## TRAF3, TNF receptor-associated factor 3 in Homo sapiens

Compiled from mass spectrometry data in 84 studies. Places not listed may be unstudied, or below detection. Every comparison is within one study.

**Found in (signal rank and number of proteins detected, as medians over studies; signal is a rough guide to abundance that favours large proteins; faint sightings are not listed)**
  JJN-3 cells; #2700 of 8400 (1 study)
  induced neurons; #2700 of 8100 (2 studies)
  mesenchymal stem cells; #2600 of 6300 (1 study)
  prefrontal cortex; #3100 of 8500 (1 study)
  iPSC-derived neuronal cells; #3100 of 7600 (1 study)
  T-REx-293 cells; #3400 of 8900 (1 study)
  THP-1 macrophages; #3000 of 6000 (2 studies, 1000 to 4900)
  BT40 cells; #2600 of 4600 (1 study)
  cerebellum; #2400 of 3800 (3 studies, 2200 to 2700)
  brain organoids (Homo sapiens with Oropouche virus); #2900 of 5200 (1 study)
  SW480 cells; #3700 of 7800 (2 studies, 3600 to 3900)
  iPSC-derived neural cells; #4000 of 8300 (1 study)
  dermal fibroblasts; #3500 of 5900 (1 study)
  iPSC-derived dopaminergic neurons; #4200 of 8800 (1 study)
  KBM-7 cells; #4000 of 7500 (1 study)
  iPSC-derived cortical neurons; #3100 of 4600 (1 study)
  LM2 cells; #3900 of 7400 (1 study)
  K562 cells; #4000 of 7500 (2 studies, 3900 to 4100)
  LP-1 cells; #4200 of 8100 (1 study)
  MCF7 cells; #3800 of 6100 (2 studies, 1600 to 5900)
  cerebral organoids; #4200 of 7500 (3 studies, 3200 to 5000)
  hippocampus; #3600 of 5300 (1 study)
  SK-MEL-28 cells; #5200 of 11000 (1 study)
  D283 Med cells; #5000 of 9600 (1 study)
  CA1 region of hippocampus; #3700 of 5300 (1 study)
  GSC456 glioblastoma stem cells; #4300 of 7000 (1 study)
  Huh7 cells; #5000 of 9000 (2 studies, 5000 to 5100)
  NCI-H929 cells; #4900 of 8500 (1 study)
  kidney tubular epithelial cells; #5100 of 9200 (1 study)
  midbrain organoids; #4200 of 6300 (1 study)
  HCT116 cells; #5600 of 11000 (1 study)
  LS180 cells; #5700 of 11000 (1 study)
  Flp-In T-REx 293 cells; #5000 of 8300 (1 study)
  Jurkat cells; #4900 of 7700 (1 study)
  THP-1 macrophages (Homo sapiens with Vaccinia virus); #4700 of 7200 (1 study)
  fibroblasts; #4600 of 6800 (1 study)
  thoracic aorta; #4700 of 6800 (1 study)
  1321N1 cells; #5900 of 11000 (1 study)
  MDA-MB-468 cells; #6000 of 11000 (1 study)
  DAOY cells; #4900 of 7000 (1 study)
  CD4+ T cells; #5200 of 7700 (1 study)
  RC-K8 cells; #5300 of 7800 (1 study)
  A549 cells; #5400 of 7900 (3 studies, 3900 to 6000)
  iPSC-derived macrophages; #5900 of 9100 (1 study)
  medulloblastoma; #5700 of 8200 (1 study)
  medulloblastoma tumor; #5800 of 8300 (1 study)
  ARPE-19 cells; #5800 of 8300 (1 study)
  lymphoma cell lines; #6100 of 9100 (1 study)
  HEK293 cells; #6200 of 9200 (3 studies, 5500 to 6300)

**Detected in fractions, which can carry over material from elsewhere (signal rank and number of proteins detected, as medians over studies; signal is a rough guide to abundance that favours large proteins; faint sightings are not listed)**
  brain, sarkosyl-insoluble fraction; #160 of 2500 (1 study)
  angular gyrus, sarkosyl-insoluble fraction; #760 of 7500 (1 study)

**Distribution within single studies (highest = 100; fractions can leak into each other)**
  thyroid cancer cells 100, pleura cancer cell lines 73, haematopoietic and lymphoid cancer cell lines 71, large intestine cancer cell lines 61, down to autonomic ganglia cancer cell lines 42
  HCC1187 cells 100, BT-549 cells 54, SK-BR-3 cells 44, LCC2 cells 39, down to MCF7 cells 30
  BT-549 cells 100, MDA-MB-453 cells 70, HCC2157 cells 68, MDA-MB-231 cells 66, down to HCC1937 cells 51
  COG-LL-356h cells 100, CCRF-SB cells 91, TALL-104 cells 90, HPB-ALL cells 88, down to REH cells 27

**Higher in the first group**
  primary B cells isolated from human peripheral blood and cultured | EBV infection (2 days) vs uninfected | 1.5-fold (n=3)
  primary B cells isolated from human peripheral blood and cultured | EBV infection (4 days) vs uninfected | 1.6-fold (n=3)
  primary B cells isolated from human peripheral blood and cultured | EBV infection (7 days) vs uninfected | 1.6-fold (n=3)
  primary B cells isolated from human peripheral blood and cultured | EBV infection (14 days) vs uninfected | 1.7-fold (n=3)
  primary B cells isolated from human peripheral blood and cultured | EBV infection (28 days) vs uninfected | 2.1-fold (n=3)
  10-week cortical organoids differentiated from human induced pluripotent stem cells vs human induced pluripotent stem cells (UCLiOO017-A-1 line) | cortical organoids (IDMA medium) vs undifferentiated iPSCs | quantified only in IDMA organoid (n=3)
  cultured human cells | FBL knockdown vs scrambled control, 96 h | 1.4-fold (n=3)
  human neural stem cells differentiated in culture for 14 days vs human neural stem cells in culture | 14 days of differentiation (PBS) vs undifferentiated | 2.3-fold (n=3)
  human H460 lung cancer cells | TM9SF2 knockdown vs non-targeting shRNA control | 1.7-fold (n=3)
  human HCCLM3 hepatocellular carcinoma cells | TGFB1 (10 ng/mL, 48 h) vs untreated | 1.9-fold (n=3)
  total lysate of human IMR90 lung fibroblasts | replicative senescent vs proliferative | 1.6-fold (n=4)
  H9 human embryonic stem cells differentiating into induced neurons by NGN2 induction | day 1 vs day 0 of neuronal differentiation | 2.2-fold (n=2)
  H9 human embryonic stem cells differentiating into induced neurons by NGN2 induction | day 2 vs day 0 of neuronal differentiation | 3.8-fold (n=2)
  H9 human embryonic stem cells differentiating into induced neurons by NGN2 induction | day 4 vs day 0 of neuronal differentiation | 6.5-fold (n=2)
  H9 human embryonic stem cells differentiating into induced neurons by NGN2 induction | day 6 vs day 0 of neuronal differentiation | 8.2-fold (n=2); this study has 4 more such comparisons
  human iPSC-derived cells carrying doxycycline-inducible NGN2, cultured feeder-free | day 7 of neuronal induction vs undifferentiated iPSCs | 4.9-fold (n=3)
  human iPSC-derived cells carrying doxycycline-inducible NGN2, cultured feeder-free | day 14 of neuronal induction vs undifferentiated iPSCs | 5.7-fold (n=3)
  human induced pluripotent stem cells differentiated into keratinocytes in culture | day 17 of differentiation vs day 0 | 2.6-fold (n=5)
  human KOLF2.1J iPSCs differentiated into neurons in culture | day 14 of neuronal differentiation vs undifferentiated iPSCs | 2.5-fold (n=5)
  human KOLF2.1J iPSCs differentiated into neurons in culture | day 21 of neuronal differentiation vs undifferentiated iPSCs | 2.4-fold (n=5)
  human KOLF2.1J iPSCs differentiated into neurons in culture | day 28 of neuronal differentiation vs undifferentiated iPSCs | 2.6-fold (n=5)
  human JMSU1 bladder cancer cells | erdafitinib-resistant vs parental | 1.9-fold (n=3)
  human LUHMES cells differentiated towards neurons in culture | day 15 of differentiation vs day 0, wild type | quantified only in WT day 15 (n=3)
  human MDA-MB-231 breast cancer cells | palbociclib (7 days) vs DMSO, in serum-containing medium | 1.7-fold (n=2)
  human MDA-MB-231 breast cancer cells | palbociclib (7 days) vs DMSO, serum-free medium for the last 24 h | 1.6-fold (n=3)
  in vitro differentiated human SGBS adipocytes | rosiglitazone vs DMSO (8 days) | 1.8-fold (n=3)
  in vitro differentiated human SGBS adipocytes | 10 µM TCBPA vs DMSO (8 days) | 1.6-fold (n=4)
  human SU-DHL-6 diffuse large B cell lymphoma cells | EZH2 inhibitor vs DMSO | 1.5-fold (n=4)
  human SU-DHL-6 diffuse large B cell lymphoma cells | DOT1L inhibitor plus EZH2 inhibitor vs DMSO | 7.9-fold (n=4)

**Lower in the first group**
  human ASC/TERT1 adipose-derived mesenchymal stem cells carrying an empty vector | osteogenic induction for 14 days vs growth medium (day 0), mock control cells | 2.2-fold (n=3)
  human ASC/TERT1 adipose-derived mesenchymal stem cells carrying a control shRNA vector | osteogenic induction for 14 days vs growth medium (day 0), control shRNA cells | 2.4-fold (n=3)
  human induced pluripotent stem cells 201B7 vs human dermal fibroblasts HDF1388 in culture | iPSC 201B7 vs parental dermal fibroblasts | quantified only in Fibroblasts (n=3)
  human K029A melanoma cells | chronic BRAF-inhibitor resistant vs parental, both DMSO-treated | 1.4-fold (n=3)
  human LX2 hepatic stellate cells | A-83-01 vs no inhibitor, both with TGFb | 1.9-fold (n=3)

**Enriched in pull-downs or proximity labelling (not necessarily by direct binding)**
  RIME pull-downs from human 42D enzalutamide-resistant prostate cancer cells | ARNTL pull-down vs IgG, enzalutamide-resistant 42D cells | quantified only in ARNTL 42D (n=4)
  RIME pull-downs from human LNCaP prostate cancer cells | ARNTL pull-down vs IgG, cells in FBS | quantified only in ARNTL FBS (n=4)
  RIME pull-downs from human LNCaP prostate cancer cells | ARNTL pull-down vs IgG, cells treated with enzalutamide for 48 h | quantified only in ARNTL enzalutamide (n=4)
  TNF receptor complexes pulled down with TNF from human melanoma cells | biotinylated TNF pulldown vs unlabeled TNF control | 4.9-fold (n=3)

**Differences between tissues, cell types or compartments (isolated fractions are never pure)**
  Homo sapiens A549 cells | late vs early endosomes, infected without amphotericin B | 1.8-fold higher (n=3)
  Homo sapiens CD4+ T cells | nucleus vs cytosol, resting cells | 3.5-fold lower (n=3)
  Homo sapiens CD4+ T cells | membrane/organelle fraction vs cytosol, resting cells | 2.5-fold lower (n=3)

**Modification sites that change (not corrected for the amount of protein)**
  K369 ubiquitylation (GlyGly on lysine) (Q13114): left atrial appendage tissue of patients undergoing cardiac valve surgery | atrial fibrillation vs sinus rhythm | 1.8-fold higher (n=3)
  S9 phosphorylation (Q13114): human BL-2 Burkitt lymphoma cells | 30 min anti-IgM stimulation vs unstimulated, both with DMSO solvent | 1.3-fold higher (n=2)